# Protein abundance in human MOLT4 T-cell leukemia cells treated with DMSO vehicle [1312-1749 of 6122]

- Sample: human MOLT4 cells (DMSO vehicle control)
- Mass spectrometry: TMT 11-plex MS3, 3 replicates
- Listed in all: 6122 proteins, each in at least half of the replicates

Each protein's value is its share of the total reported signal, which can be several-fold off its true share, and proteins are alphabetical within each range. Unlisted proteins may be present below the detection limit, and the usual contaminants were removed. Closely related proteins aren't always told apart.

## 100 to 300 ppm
- ABCD3 (ATP-binding cassette sub-family D member 3) [P28288]
- ABHD10 (Palmitoyl-protein thioesterase ABHD10, mitochondrial) [Q9NUJ1]
- ABRACL (Costars family protein ABRACL) [Q9P1F3]
- ACP1 (Low molecular weight phosphotyrosine protein phosphatase) [P24666]
- ADRM1 (Proteasomal ubiquitin receptor ADRM1) [Q16186]
- AGL (Glycogen debranching enzyme) [P35573]
- APOL2 (Apolipoprotein L2) [J3KQL8]
- AQR (RNA helicase aquarius) [O60306]
- ARF6 (ADP-ribosylation factor 6) [P62330]
- ARFGAP1 (ADP-ribosylation factor GTPase-activating protein 1) [Q8N6T3]
- ARHGAP1 (Rho GTPase-activating protein 1) [Q07960]
- ARHGAP15 (Rho GTPase-activating protein 15) [Q53QZ3]
- ARMT1 (Damage-control phosphatase ARMT1) [Q9H993]
- ATP2B4 (Plasma membrane calcium-transporting ATPase 4) [P23634]
- ATP5ME (ATP synthase F(0) complex subunit e, mitochondrial) [P56385]
- ATP5MG (ATP synthase F(0) complex subunit g, mitochondrial) [O75964]
- ATP6V1B2 (V-type proton ATPase subunit B, brain isoform) [P21281]
- ATRX (Transcriptional regulator ATRX) [P46100]
- BCAS2 (Pre-mRNA-splicing factor SPF27) [O75934]
- BDH2 (Dehydrogenase/reductase SDR family member 6) [Q9BUT1]
- BID (BH3-interacting domain death agonist) [P55957]
- BMS1 (Ribosome biogenesis protein BMS1 homolog) [Q14692]
- BOP1 (Ribosome biogenesis protein BOP1) [Q14137]
- BTAF1 (TATA-binding protein-associated factor 172) [O14981]
- BUD31 (Protein BUD31 homolog) [P41223]
- BZW2 (eIF5-mimic protein 1) [Q9Y6E2]
- C7orf25 (UPF0415 protein C7orf25) [Q9BPX7]
- CAB39 (Calcium-binding protein 39) [Q9Y376]
- CAMK4 (Calcium/calmodulin-dependent protein kinase type IV) [Q16566]
- CASP2 (Caspase-2) [P42575]
- CASP3 (Caspase-3) [P42574]
- CCNA2 (Cyclin-A2) [P20248]
- CD1B (T-cell surface glycoprotein CD1b) [P29016]
- CD44 (CD44 antigen) [P16070]
- CELF2 (CUGBP Elav-like family member 2) [O95319]
- CGGBP1 (CGG triplet repeat-binding protein 1) [Q9UFW8]
- CNPY3 (Protein canopy homolog 3) [Q9BT09]
- COMT (Catechol O-methyltransferase) [P21964]
- COPG2 (Coatomer subunit gamma-2) [Q9UBF2]
- COPS3 (COP9 signalosome complex subunit 3) [Q9UNS2]
- COPS8 (COP9 signalosome complex subunit 8) [Q99627]
- COX6C (Cytochrome c oxidase subunit 6C) [P09669]
- CPOX (Oxygen-dependent coproporphyrinogen-III oxidase, mitochondrial) [P36551]
- CPSF3 (Cleavage and polyadenylation specificity factor subunit 3) [Q9UKF6]
- CSNK2A2 (Casein kinase II subunit alpha') [P19784]
- CSTB (Cystatin-B) [P04080]
- CSTF3 (Cleavage stimulation factor subunit 3) [Q12996]
- CUL5 (Cullin-5) [Q93034]
- CUX1 (Homeobox protein cut-like 1) [P39880]
- CWC15 (Spliceosome-associated protein CWC15 homolog) [Q9P013]
- DCTN3 (Dynactin subunit 3) [O75935]
- DDX50 (ATP-dependent RNA helicase DDX50) [Q9BQ39]
- DFFA (DNA fragmentation factor subunit alpha) [O00273]
- DHX30 (ATP-dependent RNA helicase DHX30) [Q7L2E3]
- DHX36 (ATP-dependent DNA/RNA helicase DHX36) [Q9H2U1]
- DIDO1 (Death-inducer obliterator 1) [Q9BTC0]
- DLGAP5 (Disks large-associated protein 5) [Q15398]
- DNTTIP2 (Deoxynucleotidyltransferase terminal-interacting protein 2) [Q5QJE6]
- DRG2 (Developmentally-regulated GTP-binding protein 2) [P55039]
- DSTN (Destrin) [P60981]
- EBNA1BP2 (Probable rRNA-processing protein EBP2) [Q99848]
- EFL1 (Elongation factor-like GTPase 1) [Q7Z2Z2]
- EIF1/EIF1B (Eukaryotic translation initiation factor 1) [P41567]
- ELP1 (Elongator complex protein 1) [O95163]
- EMC1 (ER membrane protein complex subunit 1) [Q8N766]
- EML4 (Echinoderm microtubule-associated protein-like 4) [Q9HC35]
- ENY2 (Transcription and mRNA export factor ENY2) [Q9NPA8]
- EPS15L1 (Epidermal growth factor receptor substrate 15-like 1) [Q9UBC2]
- EXOC7 (Exocyst complex component 7) [Q9UPT5]
- FAM114A2 (Protein FAM114A2) [Q9NRY5]
- FKBP1A (Peptidyl-prolyl cis-trans isomerase FKBP1A) [P62942]
- FKBP8 (Peptidyl-prolyl cis-trans isomerase FKBP8) [Q14318]
- FTSJ3 (pre-rRNA 2'-O-ribose RNA methyltransferase FTSJ3) [Q8IY81]
- FYB1 (FYN-binding protein 1) [O15117]
- GABPA (GA-binding protein alpha chain) [Q06546]
- GAK (Cyclin-G-associated kinase) [O14976]
- GAPVD1 (GTPase-activating protein and VPS9 domain-containing protein 1) [Q14C86]
- GATAD2A (Transcriptional repressor p66-alpha) [Q86YP4]
- GATAD2B (Transcriptional repressor p66-beta) [Q8WXI9]
- GBE1 (1,4-alpha-glucan-branching enzyme) [Q04446]
- GCLC (Glutamate--cysteine ligase catalytic subunit) [P48506]
- GINS3 (DNA replication complex GINS protein PSF3) [Q9BRX5]
- GNB2 (Guanine nucleotide-binding protein G(I)/G(S)/G(T) subunit beta-2) [P62879]
- GNL3 (Guanine nucleotide-binding protein-like 3) [Q9BVP2]
- GRIPAP1 (GRIP1-associated protein 1) [Q4V328]
- GRSF1 (G-rich sequence factor 1) [Q12849]
- GSTK1 (Glutathione S-transferase kappa 1) [Q9Y2Q3]
- GTF2B (Transcription initiation factor IIB) [Q00403]
- GTF2F1 (General transcription factor IIF subunit 1) [P35269]
- GTPBP1 (GTP-binding protein 1) [O00178]
- HACD3 (Very-long-chain (3R)-3-hydroxyacyl-CoA dehydratase 3) [Q9P035]
- HDAC4 (Histone deacetylase 4) [P56524]
- HIBCH (3-hydroxyisobutyryl-CoA hydrolase, mitochondrial) [Q6NVY1]
- HINT2 (Adenosine 5'-monophosphoramidase HINT2) [Q9BX68]
- HLA-C (HLA class I histocompatibility antigen, C alpha chain) [P10321]
- HNRNPLL (Heterogeneous nuclear ribonucleoprotein L-like) [Q8WVV9]
- HOOK3 (Protein Hook homolog 3) [Q86VS8]
- HSD17B12 (Very-long-chain 3-oxoacyl-CoA reductase) [Q53GQ0]
- HSDL2 (Hydroxysteroid dehydrogenase-like protein 2) [Q6YN16]
- HSPBP1 (Hsp70-binding protein 1) [Q9NZL4]
- IDH3B (Isocitrate dehydrogenase [NAD] subunit beta, mitochondrial) [O43837]
- IDI1 (Isopentenyl-diphosphate Delta-isomerase 1) [Q13907]
- INPP5D (Phosphatidylinositol 3,4,5-trisphosphate 5-phosphatase 1) [Q92835]
- IQGAP2 (Ras GTPase-activating-like protein IQGAP2) [Q13576]
- ISOC1 (Isochorismatase domain-containing protein 1) [Q96CN7]
- JMJD1C (Probable JmjC domain-containing histone demethylation protein 2C) [Q15652]
- KCNAB2 (Voltage-gated potassium channel subunit beta-2) [Q13303]
- KIF22 (Kinesin-like protein KIF22) [Q14807]
- KYAT3 (Kynurenine--oxoglutarate transaminase 3) [Q6YP21]
- LARP7 (La-related protein 7) [Q4G0J3]
- LEF1 (Lymphoid enhancer-binding factor 1) [Q9UJU2]
- LMAN2 (Vesicular integral-membrane protein VIP36) [Q12907]
- LSM2 (U6 snRNA-associated Sm-like protein LSm2) [Q9Y333]
- LSM8 (U6 snRNA-associated Sm-like protein LSm8) [O95777]
- LSS (Lanosterol synthase) [P48449]
- LYAR (Cell growth-regulating nucleolar protein) [Q9NX58]
- LZIC (Protein LZIC) [Q8WZA0]
- MAGED2 (Melanoma-associated antigen D2) [Q9UNF1]
- MAP2K2 (Dual specificity mitogen-activated protein kinase kinase 2) [P36507]
- MBD3 (Methyl-CpG-binding domain protein 3) [O95983]
- MFAP1 (Microfibrillar-associated protein 1) [P55081]
- MLEC (Malectin) [Q14165]
- MORF4L1 (Mortality factor 4-like protein 1) [Q9UBU8]
- MOV10 (Helicase MOV-10) [Q9HCE1]
- MRPL11 (Large ribosomal subunit protein uL11m) [Q9Y3B7]
- MYO1B (Unconventional myosin-Ib) [O43795]
- MYO9B (Unconventional myosin-IXb) [Q13459]
- MZB1 (Marginal zone B- and B1-cell-specific protein) [Q8WU39]
- NAPG (Gamma-soluble NSF attachment protein) [Q99747]
- NCAPG2 (Condensin-2 complex subunit G2) [Q86XI2]
- NDUFA10 (NADH dehydrogenase [ubiquinone] 1 alpha subcomplex subunit 10, mitochondrial) [O95299]
- NDUFB10 (NADH dehydrogenase [ubiquinone] 1 beta subcomplex subunit 10) [O96000]
- NDUFS2 (NADH dehydrogenase [ubiquinone] iron-sulfur protein 2, mitochondrial) [O75306]
- NDUFS3 (NADH dehydrogenase [ubiquinone] iron-sulfur protein 3, mitochondrial) [O75489]
- NEDD8-MDP1 (Magnesium-dependent phosphatase 1) [E9PL57]
- NHP2 (H/ACA ribonucleoprotein complex subunit 2) [Q9NX24]
- NIF3L1 (NIF3-like protein 1) [Q9GZT8]
- NIPSNAP3A (Protein NipSnap homolog 3A) [Q9UFN0]
- NOC2L (Nucleolar complex protein 2 homolog) [Q9Y3T9]
- NOC3L (Nucleolar complex protein 3 homolog) [Q8WTT2]
- NOL11 (Nucleolar protein 11) [Q9H8H0]
- NOMO2/NOMO3 (BOS complex subunit NOMO2) [Q5JPE7]
- NUDT5 (ADP-sugar pyrophosphatase) [Q9UKK9]
- NUFIP2 (FMR1-interacting protein NUFIP2) [Q7Z417]
- OAT (Ornithine aminotransferase, mitochondrial) [P04181]
- PAF1 (RNA polymerase II-associated factor 1 homolog) [Q8N7H5]
- PAFAH1B1 (Platelet-activating factor acetylhydrolase IB subunit beta) [P43034]
- PAIP2 (Polyadenylate-binding protein-interacting protein 2) [Q9BPZ3]
- PARN (Poly(A)-specific ribonuclease PARN) [O95453]
- PCNP (PEST proteolytic signal-containing nuclear protein) [Q8WW12]
- PFDN4 (Prefoldin subunit 4) [Q9NQP4]
- PGAM5 (Serine/threonine-protein phosphatase PGAM5, mitochondrial) [Q96HS1]
- PICALM (Phosphatidylinositol-binding clathrin assembly protein) [Q13492]
- PIP4K2A (Phosphatidylinositol 5-phosphate 4-kinase type-2 alpha) [P48426]
- PITRM1 (Presequence protease, mitochondrial) [Q5JRX3]
- PKN1 (Serine/threonine-protein kinase N1) [Q16512]
- POGZ (Pogo transposable element with ZNF domain) [Q7Z3K3]
- POLA1 (DNA polymerase alpha catalytic subunit) [P09884]
- POLDIP3 (Polymerase delta-interacting protein 3) [Q9BY77]
- POLE3 (DNA polymerase epsilon subunit 3) [Q9NRF9]
- PPP1R10 (Serine/threonine-protein phosphatase 1 regulatory subunit 10) [Q96QC0]
- PPP2CA (Serine/threonine-protein phosphatase 2A catalytic subunit alpha isoform) [P67775]
- PPP2R4 (Serine/threonine-protein phosphatase 2A activator) [A6PVN5]
- PPP4R2 (Serine/threonine-protein phosphatase 4 regulatory subunit 2) [Q9NY27]
- PPP4R3A (Serine/threonine-protein phosphatase 4 regulatory subunit 3A) [Q6IN85]
- PPP5C (Serine/threonine-protein phosphatase 5) [P53041]
- PPP6C (Serine/threonine-protein phosphatase 6 catalytic subunit) [O00743]
- PPP6R3 (Serine/threonine-protein phosphatase 6 regulatory subunit 3) [Q5H9R7]
- PPWD1 (Peptidylprolyl isomerase domain and WD repeat-containing protein 1) [Q96BP3]
- PRKRA (Interferon-inducible double-stranded RNA-dependent protein kinase activator A) [O75569]
- PSMB9 (Proteasome subunit beta type-9) [P28065]
- PSMD10 (26S proteasome non-ATPase regulatory subunit 10) [O75832]
- PSMG1 (Proteasome assembly chaperone 1) [O95456]
- PTPN11 (Tyrosine-protein phosphatase non-receptor type 11) [Q06124]
- RAB18 (Ras-related protein Rab-18) [Q9NP72]
- RAB3GAP1 (Rab3 GTPase-activating protein catalytic subunit) [Q15042]
- RBBP6 (E3 ubiquitin-protein ligase RBBP6) [Q7Z6E9]
- RCN1 (Reticulocalbin-1) [Q15293]
- RCN2 (Reticulocalbin-2) [Q14257]
- RCSD1 (RCSD domain containing 1) [B7ZKW8]
- RHEB (GTP-binding protein Rheb) [Q15382]
- RNASEH2C (Ribonuclease H2 subunit C) [Q8TDP1]
- RNPS1 (RNA-binding protein with serine-rich domain 1) [Q15287]
- RPL22L1 (Ribosomal protein eL22-like) [Q6P5R6]
- RPS4Y1 (Small ribosomal subunit protein eS4, Y isoform 1) [P22090]
- RRS1 (Ribosome biogenesis regulatory protein homolog) [Q15050]
- RSU1 (Ras suppressor protein 1) [Q15404]
- RTF2 (Replication termination factor 2) [Q9BY42]
- RUFY1 (RUN and FYVE domain-containing protein 1) [Q96T51]
- SAFB2 (Scaffold attachment factor B2) [Q14151]
- SCAF8 (SR-related and CTD-associated factor 8) [Q9UPN6]
- SCFD1 (Sec1 family domain-containing protein 1) [Q8WVM8]
- SEC13 (Protein SEC13 homolog) [P55735]
- SEC23IP (SEC23-interacting protein) [Q9Y6Y8]
- SEC63 (Translocation protein SEC63 homolog) [Q9UGP8]
- SF3B4 (Splicing factor 3B subunit 4) [Q15427]
- SF3B6 (Splicing factor 3B subunit 6) [Q9Y3B4]
- SH3GLB2 (Endophilin-B2) [Q9NR46]
- SKIC3 (Superkiller complex protein 3) [Q6PGP7]
- SKIC8 (Superkiller complex protein 8) [Q9GZS3]
- SMAP (Small acidic protein) [O00193]
- SMARCB1 (SWI/SNF-related matrix-associated actin-dependent regulator of chromatin subfamily B member 1) [Q12824]
- SMS (Spermine synthase) [P52788]
- SNAP23 (Synaptosomal-associated protein 23) [O00161]
- SNRNP40 (U5 small nuclear ribonucleoprotein 40 kDa protein) [Q96DI7]
- SNRPG/SNRPGP15 (Small nuclear ribonucleoprotein G) [P62308]
- SPAG9 (C-Jun-amino-terminal kinase-interacting protein 4) [O60271]
- SPC24 (Kinetochore protein Spc24) [Q8NBT2]
- SRM (Spermidine synthase) [P19623]
- SRSF2 (Serine/arginine-rich splicing factor 2) [Q01130]
- STAM (Signal transducing adapter molecule 1) [Q92783]
- STRBP (Spermatid perinuclear RNA-binding protein) [Q96SI9]
- SUZ12 (Polycomb protein SUZ12) [Q15022]
- SYNE1 (Nesprin-1) [Q8NF91]
- TACC3 (Transforming acidic coiled-coil-containing protein 3) [Q9Y6A5]
- TECR (Very-long-chain enoyl-CoA reductase) [Q9NZ01]
- TFG (Protein TFG) [Q92734]
- THOC1 (THO complex subunit 1) [Q96FV9]
- TIAL1 (Nucleolysin TIAR) [Q01085]
- TMEM109 (Voltage-gated monoatomic cation channel TMEM109) [Q9BVC6]
- TOMM34 (Mitochondrial import receptor subunit TOM34) [Q15785]
- TOR1AIP1 (Torsin-1A-interacting protein 1) [Q5JTV8]
- TRMT10C (tRNA methyltransferase 10 homolog C) [Q7L0Y3]
- TRRAP (Transformation/transcription domain-associated protein) [Q9Y4A5]
- TSFM (Elongation factor Ts, mitochondrial) [P43897]
- TSNAX (Translin-associated protein X) [Q99598]
- TXNDC17 (Thioredoxin domain-containing protein 17) [Q9BRA2]
- UBE2K (Ubiquitin-conjugating enzyme E2 K) [P61086]
- UCHL3 (Ubiquitin carboxyl-terminal hydrolase isozyme L3) [P15374]
- UFD1 (Ubiquitin recognition factor in ER-associated degradation protein 1) [Q92890]
- UFL1 (E3 UFM1-protein ligase 1) [O94874]
- UQCRB (Cytochrome b-c1 complex subunit 7) [P14927]
- UQCRFS1/UQCRFS1P1 (Cytochrome b-c1 complex subunit Rieske, mitochondrial) [P47985]
- USP15 (Ubiquitin carboxyl-terminal hydrolase 15) [Q9Y4E8]
- USP47 (Ubiquitin carboxyl-terminal hydrolase 47) [Q96K76]
- VAPB (Vesicle-associated membrane protein-associated protein B/C) [O95292]
- VPS13C (Intermembrane lipid transfer protein VPS13C) [Q709C8]
- VTA1 (Vacuolar protein sorting-associated protein VTA1 homolog) [Q9NP79]
- WAS (Actin nucleation-promoting factor WAS) [P42768]
- WDR36 (WD repeat-containing protein 36) [Q8NI36]
- WDR82 (WD repeat-containing protein 82) [Q6UXN9]
- WTAP (Pre-mRNA-splicing regulator WTAP) [Q15007]
- XAB2 (Pre-mRNA-splicing factor SYF1) [Q9HCS7]
- YME1L1 (ATP-dependent zinc metalloprotease YME1L1) [Q96TA2]

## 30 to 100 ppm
- AARSD1 (Alanyl-tRNA editing protein Aarsd1) [Q9BTE6]
- ACAP2 (Arf-GAP with coiled-coil, ANK repeat and PH domain-containing protein 2) [Q15057]
- ACSF2 (Medium-chain acyl-CoA ligase ACSF2, mitochondrial) [Q96CM8]
- ACYP1 (Acylphosphatase-1) [P07311]
- AK3 (GTP:AMP phosphotransferase AK3, mitochondrial) [Q9UIJ7]
- ANAPC7 (Anaphase-promoting complex subunit 7) [Q9UJX3]
- AP3D1 (AP-3 complex subunit delta-1) [O14617]
- APBB1IP (Amyloid beta A4 precursor protein-binding family B member 1-interacting protein) [Q7Z5R6]
- APPL1 (DCC-interacting protein 13-alpha) [Q9UKG1]
- ARF4 (ADP-ribosylation factor 4) [P18085]
- ARFGEF1 (Brefeldin A-inhibited guanine nucleotide-exchange protein 1) [Q9Y6D6]
- ARHGAP4 (Rho GTPase-activating protein 4) [P98171]
- ASPH (Aspartyl/asparaginyl beta-hydroxylase) [Q12797]
- ATAD1 (Outer mitochondrial transmembrane helix translocase) [Q8NBU5]
- ATG3 (Ubiquitin-like-conjugating enzyme ATG3) [Q9NT62]
- ATP5F1D (ATP synthase F(1) complex subunit delta, mitochondrial) [P30049]
- AURKB (Aurora kinase B) [Q96GD4]
- BAG6 (Large proline-rich protein BAG6) [P46379]
- BRD3 (Bromodomain-containing protein 3) [Q15059]
- BRIX1 (Ribosome biogenesis protein BRX1 homolog) [Q8TDN6]
- CAPNS1 (Calpain small subunit 1) [P04632]
- CCDC25 (Coiled-coil domain-containing protein 25) [Q86WR0]
- CCDC47 (PAT complex subunit CCDC47) [Q96A33]
- CD3G (T-cell surface glycoprotein CD3 gamma chain) [P09693]
- CD5 (T-cell surface glycoprotein CD5) [P06127]
- CD99 (CD99 antigen) [P14209]
- CDC40 (Pre-mRNA-processing factor 17) [O60508]
- CDK5 (Cyclin-dependent kinase 5) [Q00535]
- CEP170 (Centrosomal protein of 170 kDa) [Q5SW79]
- CFAP20 (Cilia- and flagella-associated protein 20) [Q9Y6A4]
- CHEK1 (Serine/threonine-protein kinase Chk1) [O14757]
- CHID1 (Chitinase domain-containing protein 1) [Q9BWS9]
- CIAPIN1 (Anamorsin) [Q6FI81]
- CLGN (Calmegin) [O14967]
- CRYZ (Quinone oxidoreductase) [Q08257]
- CSNK2B (Casein kinase II subunit beta) [P67870]
- CSTF2T (Cleavage stimulation factor subunit 2 tau variant) [Q9H0L4]
- CTDSPL2 (CTD small phosphatase-like protein 2) [Q05D32]
- CUL2 (Cullin-2) [Q13617]
- CWF19L1 (CWF19-like protein 1) [Q69YN2]
- CZIB (CXXC motif containing zinc binding protein) [Q9NWV4]
- DCP1A (mRNA-decapping enzyme 1A) [Q9NPI6]
- DCXR (L-xylulose reductase) [Q7Z4W1]
- DDI2 (Protein DDI1 homolog 2) [Q5TDH0]
- DDX41 (Probable ATP-dependent RNA helicase DDX41) [Q9UJV9]
- DGKA (Diacylglycerol kinase alpha) [P23743]
- DHCR7 (7-dehydrocholesterol reductase) [Q9UBM7]
- DHPS (Deoxyhypusine synthase) [P49366]
- DIS3 (Exosome complex exonuclease RRP44) [Q9Y2L1]
- DYNLL2 (Dynein light chain 2, cytoplasmic) [Q96FJ2]
- DYNLRB1/DYNLRB2 (Dynein light chain roadblock-type 1) [Q9NP97]
- EIF4A2 (Eukaryotic initiation factor 4A-II) [Q14240]
- ELMO2 (Engulfment and cell motility protein 2) [Q96JJ3]
- ELOC (Elongin-C) [Q15369]
- EMG1 (Ribosomal RNA small subunit methyltransferase NEP1) [Q92979]
- ERLIN2 (Erlin-2) [O94905]
- EXOC4 (Exocyst complex component 4) [Q96A65]
- FAM50A (Protein FAM50A) [Q14320]
- FIP1L1 (Pre-mRNA 3'-end-processing factor FIP1) [Q6UN15]
- FLYWCH2 (FLYWCH family member 2) [Q96CP2]
- FRYL (Protein furry homolog-like) [O94915]
- FTH1 (Ferritin heavy chain) [P02794]
- FTL (Ferritin light chain) [P02792]
- GINS4 (DNA replication complex GINS protein SLD5) [Q9BRT9]
- GLMN (Glomulin) [Q92990]
- GOLPH3 (Golgi phosphoprotein 3) [Q9H4A6]
- GPS1 (COP9 signalosome complex subunit 1) [Q13098]
- GSTM2 (Glutathione S-transferase Mu 2) [P28161]
- GTF2F2 (General transcription factor IIF subunit 2) [P13984]
- H1-0 (Histone H1.0) [P07305]
- HEXB (Beta-hexosaminidase subunit beta) [P07686]
- HLA-A (HLA class I histocompatibility antigen, A alpha chain) [P04439]
- HM13 (Signal peptide peptidase) [Q8TCT9]
- HMBS (Porphobilinogen deaminase) [P08397]
- ILK (Scaffold protein ILK) [Q13418]
- INCENP (Inner centromere protein) [Q9NQS7]
- JAM3 (Junctional adhesion molecule C) [Q9BX67]
- KAT7 (Histone acetyltransferase KAT7) [O95251]
- KDM3A (Lysine-specific demethylase 3A) [Q9Y4C1]
- KIF23 (Kinesin-like protein KIF23) [Q02241]
- KPNA3 (Importin subunit alpha-4) [O00505]
- LIMA1 (LIM domain and actin-binding protein 1) [Q9UHB6]
- MAD2L1 (Mitotic spindle assembly checkpoint protein MAD2A) [Q13257]
- MAPRE2 (Microtubule-associated protein RP/EB family member 2) [Q15555]
- MBNL1 (Muscleblind-like protein 1) [Q9NR56]
- METAP2 (Methionine aminopeptidase 2) [P50579]
- MMUT (Methylmalonyl-CoA mutase, mitochondrial) [P22033]
- MOGS (Mannosyl-oligosaccharide glucosidase) [Q13724]
- MPHOSPH10 (U3 small nucleolar ribonucleoprotein protein MPP10) [O00566]
- MRPL39 (Large ribosomal subunit protein mL39) [Q9NYK5]
- MRPS22 (Small ribosomal subunit protein mS22) [P82650]
- MRPS31 (Small ribosomal subunit protein mS31) [Q92665]
- MTCH2 (Mitochondrial carrier homolog 2) [Q9Y6C9]
- MTHFD2 (Bifunctional methylenetetrahydrofolate dehydrogenase/cyclohydrolase, mitochondrial) [P13995]
- MYDGF (Myeloid-derived growth factor) [Q969H8]
- NCK1 (SH2/SH3 adapter protein NCK1) [P16333]
- NCOR2 (Nuclear receptor corepressor 2) [Q9Y618]
- NDUFV2 (NADH dehydrogenase [ubiquinone] flavoprotein 2, mitochondrial) [P19404]
- NELFB (Negative elongation factor B) [Q8WX92]
- NELFE (Negative elongation factor E) [P18615]
- NLN (Neurolysin, mitochondrial) [Q9BYT8]
- NOB1 (RNA-binding protein NOB1) [Q9ULX3]
- NOP9 (Nucleolar protein 9) [Q86U38]
- NT5C2 (Cytosolic purine 5'-nucleotidase) [P49902]
- NUB1 (NEDD8 ultimate buster 1) [Q9Y5A7]
- NUDCD1 (NudC domain-containing protein 1) [Q96RS6]
- NUP160 (Nuclear pore complex protein Nup160) [Q12769]
- NUP85 (Nuclear pore complex protein Nup85) [Q9BW27]
- OAS3 (2'-5'-oligoadenylate synthase 3) [Q9Y6K5]
- OGA (Protein O-GlcNAcase) [O60502]
- OGFR (Opioid growth factor receptor) [Q9NZT2]
- PAK1 (Serine/threonine-protein kinase PAK 1) [Q13153]
- PDE4DIP (Myomegalin) [Q5VU43]
- PDXDC1 (Pyridoxal-dependent decarboxylase domain-containing protein 1) [Q6P996]
- PELP1 (Proline-, glutamic acid- and leucine-rich protein 1) [Q8IZL8]
- PHIP (PH-interacting protein) [Q8WWQ0]
- PM20D2 (Xaa-Arg dipeptidase) [Q8IYS1]
- PML (Protein PML) [P29590]
- PMPCB (Mitochondrial-processing peptidase subunit beta) [O75439]
- PMVK (Phosphomevalonate kinase) [Q15126]
- PNO1 (RNA-binding protein PNO1) [Q9NRX1]
- POLD2 (DNA polymerase delta subunit 2) [P49005]
- POLE (DNA polymerase epsilon catalytic subunit A) [Q07864]
- PPP1R12A (Protein phosphatase 1 regulatory subunit 12A) [O14974]
- PPP2R1B (Serine/threonine-protein phosphatase 2A 65 kDa regulatory subunit A beta isoform) [P30154]
- PPP2R5E (Serine/threonine-protein phosphatase 2A 56 kDa regulatory subunit epsilon isoform) [Q16537]
- PPP6R1 (Serine/threonine-protein phosphatase 6 regulatory subunit 1) [Q9UPN7]
- PPT1 (Palmitoyl-protein thioesterase 1) [P50897]
- PSMB8 (Proteasome subunit beta type-8) [P28062]
- PSMF1 (Proteasome inhibitor PI31 subunit) [Q92530]
- PSMG2 (Proteasome assembly chaperone 2) [Q969U7]
- PTCD3 (Small ribosomal subunit protein mS39) [Q96EY7]
- PTGES2 (Prostaglandin E synthase 2) [Q9H7Z7]
- PUM1 (Pumilio homolog 1) [Q14671]
- RAB1B (Ras-related protein Rab-1B) [Q9H0U4]
- RAD23A (UV excision repair protein RAD23 homolog A) [P54725]
- RBBP5 (Retinoblastoma-binding protein 5) [Q15291]
- RBBP7 (Histone-binding protein RBBP7) [Q16576]
- RBM8A (RNA-binding protein 8A) [Q9Y5S9]
- RGS10 (Regulator of G-protein signaling 10) [O43665]
- RNF20 (E3 ubiquitin-protein ligase BRE1A) [Q5VTR2]
- RPS10/RPS10P5 (Small ribosomal subunit protein eS10) [P46783]
- RPS21 (Small ribosomal subunit protein eS21) [P63220]
- RPS28 (Small ribosomal subunit protein eS28) [P62857]
- RRP1 (Ribosomal RNA processing protein 1 homolog A) [P56182]
- RSF1 (Remodeling and spacing factor 1) [Q96T23]
- RUNX1 (Runt-related transcription factor 1) [Q01196]
- SBNO1 (Protein strawberry notch homolog 1) [A3KN83]
- SCAF11 (Protein SCAF11) [Q99590]
- SCAF4 (SR-related and CTD-associated factor 4) [O95104]
- SCCPDH (Saccharopine dehydrogenase-like oxidoreductase) [Q8NBX0]
- SEPHS1 (Selenide, water dikinase 1) [P49903]
- SETD3 (Actin-histidine N-methyltransferase) [Q86TU7]
- SH2D1A (SH2 domain-containing protein 1A) [O60880]
- SLC25A12 (Electrogenic aspartate/glutamate antiporter SLC25A12, mitochondrial) [O75746]
- SLFN5 (Schlafen family member 5) [Q08AF3]
- SLIRP (SRA stem-loop-interacting RNA-binding protein, mitochondrial) [Q9GZT3]
- SMC5 (Structural maintenance of chromosomes protein 5) [Q8IY18]
- SNRPD1 (Small nuclear ribonucleoprotein Sm D1) [P62314]
- SNX3 (Sorting nexin-3) [O60493]
- SRPK1 (SRSF protein kinase 1) [Q96SB4]
- SRSF4 (Serine/arginine-rich splicing factor 4) [Q08170]
- STAT5B (Signal transducer and activator of transcription 5B) [P51692]
- STRN (Striatin) [O43815]
- SUPV3L1 (ATP-dependent RNA helicase SUPV3L1, mitochondrial) [Q8IYB8]
- SYAP1 (Synapse-associated protein 1) [Q96A49]
- TBC1D15 (TBC1 domain family member 15) [Q8TC07]
- TBCE (Tubulin-specific chaperone E) [Q15813]
- TCAF1 (TRPM8 channel-associated factor 1) [Q9Y4C2]
- TERF2 (Telomeric repeat-binding factor 2) [Q15554]
- THUMPD3 (tRNA (guanine(6)-N(2))-methyltransferase THUMP3) [Q9BV44]
- TIMELESS (Protein timeless homolog) [Q9UNS1]
- TKFC (Triokinase/FMN cyclase) [Q3LXA3]
- TOMM7 (Mitochondrial import receptor subunit TOM7 homolog) [Q9P0U1]
- TRMT6 (tRNA (adenine(58)-N(1))-methyltransferase non-catalytic subunit TRM6) [Q9UJA5]
- TTC1 (Tetratricopeptide repeat protein 1) [Q99614]
- TUBGCP2 (Gamma-tubulin complex component 2) [Q9BSJ2]
- TWF2 (Twinfilin-2) [Q6IBS0]
- TXLNA (Alpha-taxilin) [P40222]
- TXNDC5 (Thioredoxin domain-containing protein 5) [Q8NBS9]
- UFM1 (Ubiquitin-fold modifier 1) [P61960]
- UGDH (UDP-glucose 6-dehydrogenase) [O60701]
- URB1 (Nucleolar pre-ribosomal-associated protein 1) [O60287]
- USP11 (Ubiquitin carboxyl-terminal hydrolase 11) [P51784]
- USP24 (Ubiquitin carboxyl-terminal hydrolase 24) [Q9UPU5]
- USP9X (Ubiquitin carboxyl-terminal hydrolase 9X) [Q93008]
- WASF2 (Actin-binding protein WASF2) [Q9Y6W5]
- ZC3H14 (Zinc finger CCCH domain-containing protein 14) [Q6PJT7]
- ZC3H18 (Zinc finger CCCH domain-containing protein 18) [Q86VM9]
- ZC3H4 (Zinc finger CCCH domain-containing protein 4) [Q9UPT8]
- ZFR (Zinc finger RNA-binding protein) [Q96KR1]
- ZMPSTE24 (CAAX prenyl protease 1 homolog) [O75844]
- ZNF326 (DBIRD complex subunit ZNF326) [Q5BKZ1]
- ZNF512B (Zinc finger protein 512B) [Q96KM6]